**TYW1B, S-adenosyl-L-methionine-dependent tRNA 4-demethylwyosine synthase TYW1B, Homo sapiens**

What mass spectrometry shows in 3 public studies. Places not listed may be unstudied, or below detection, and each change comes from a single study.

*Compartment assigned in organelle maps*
* nuclear outer membrane-endoplasmic reticulum membrane network  HEK293 cells

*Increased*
* WEHI-092 (10 µM, 6 h) vs DMSO [human DLD-1 colorectal cancer cells]: quantified only in WEHI-092 6 h (n=5)

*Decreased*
* CTCF degradation by IAA (24 h) vs untreated [human SEM B-cell acute lymphoblastic leukemia cells carrying an auxin-inducible degron on CTCF]: 1.5× (n=3)
* CTCF degradation by IAA (48 h) vs untreated [human SEM B-cell acute lymphoblastic leukemia cells carrying an auxin-inducible degron on CTCF]: 1.5× (n=3)